# Nlrc4, NLR family CARD domain-containing protein 4, Mus musculus [Q3UP24]

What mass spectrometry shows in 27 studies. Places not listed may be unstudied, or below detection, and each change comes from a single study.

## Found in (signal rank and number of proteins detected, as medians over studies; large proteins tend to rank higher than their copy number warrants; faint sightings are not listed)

- Paneth cells: no. 1900 of 4600 (1 study)
- Paneth cells (Mus musculus with Salmonella enterica): no. 2000 of 4600 (1 study)
- spinal cord macrophages: no. 2700 of 8400 (1 study)
- B cells: no. 2600 of 7000 (2 studies, 2500 to 2800)
- ileum: no. 2600 of 6100 (1 study)
- colon epithelial cells: no. 2900 of 6800 (3 studies, 2300 to 3900)
- alveolar macrophages: no. 2500 of 4000 (1 study)
- Hepa 1-6 cells: no. 3200 of 6100 (2 studies, 1400 to 5100)
- preosteoclasts: no. 3200 of 5600 (1 study)
- jejunum: no. 3800 of 7600 (2 studies, 3300 to 4200)
- proximal colon: no. 3500 of 5900 (1 study)
- small intestine: no. 3900 of 6900 (1 study)
- distal colon: no. 3900 of 6000 (1 study)
- intestine: no. 4500 of 8000 (1 study)
- peritoneal macrophages: no. 4300 of 6800 (1 study)
- spleen: no. 5000 of 8400 (2 studies, 4600 to 5400)
- colon: no. 5300 of 8800 (3 studies, 2200 to 5300)
- embryonic stem cells: no. 4800 of 7200 (1 study)
- bone marrow-derived macrophages: no. 5400 of 7800 (1 study)

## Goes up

- rapamycin vs no rapamycin, both with anti-IgM + anti-CD40 + IL-4 [primary B cells from mouse lymph nodes, activated in culture]: 3.2-fold (n=3)
- TLR9 ligand added vs none, in wild-type B cells stimulated with anti-IgM and anti-CD40 [splenic CD23+ B cells from mice, purified and stimulated in vitro]: 1.3-fold (n=4)
- TLR9 ligand added vs none, in Rock1 knockout B cells stimulated with anti-IgM and anti-CD40 [splenic CD23+ B cells from mice, purified and stimulated in vitro]: 1.3-fold (n=4)
- 24 h of epiblast-like cell induction vs untreated [mouse embryonic stem cells (E14TG2a) differentiated towards epiblast-like cells]: 2.1-fold (n=4)
- 50 nM rapamycin (40 h) vs DMSO in Ctu1 knockout cells [mouse EPP2 pancreatic cancer cells with doxycycline-induced Cas9]: 1.9-fold (n=5)
- medium from Atg7 knockout adipocytes vs medium from wild type adipocytes, both on high-fat diet [medium conditioned for 24 h by gonadal white adipose tissue adipocytes from high-fat-diet-fed mice]: 1.6-fold (n=4)
- Pam3CSK4 priming then transfected Kdo2-lipid A vs untreated [immortalized bone-marrow-derived macrophages from mice]: 5.8-fold (n=3)

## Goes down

- LPS + IL-4 stimulation vs naive [primary B cells from mouse lymph nodes, activated in culture]: 5.3-fold (n=3)
- activated vs naive [primary B cells from mouse lymph nodes]: 18-fold (n=3)
- LPS and IL-4 (24 h) vs naive [CD19+ B cells sorted from lymph nodes of adult C57BL/6 mice]: 6.1-fold (n=3)
- anti-CD40 (40 h) vs naive [B cells purified from lymph nodes of adult C57BL/6 mice]: 3.1-fold (n=3)
- anti-CD40 + IL-4 (40 h) vs naive [B cells purified from lymph nodes of adult C57BL/6 mice]: 29-fold (n=3)
- anti-IgM (40 h) vs naive [B cells purified from lymph nodes of adult C57BL/6 mice]: 13-fold (n=3)
- anti-IgM + IL-4 (40 h) vs naive [B cells purified from lymph nodes of adult C57BL/6 mice]: quantified only in naive (n=3)
- wild-type C. rodentium-attached cells (6 dpi) vs uninfected [EpCAM+ colonic epithelial cells sorted from distal colon of C57BL/6 mice]: 1.5-fold (n=3)
- CRM12 C. rodentium-attached cells (6 dpi) vs uninfected [EpCAM+ colonic epithelial cells sorted from distal colon of C57BL/6 mice]: 1.6-fold (n=3)
- 72 h of epiblast-like cell induction vs untreated [mouse embryonic stem cells (E14TG2a) differentiated towards epiblast-like cells]: 3.5-fold (n=4)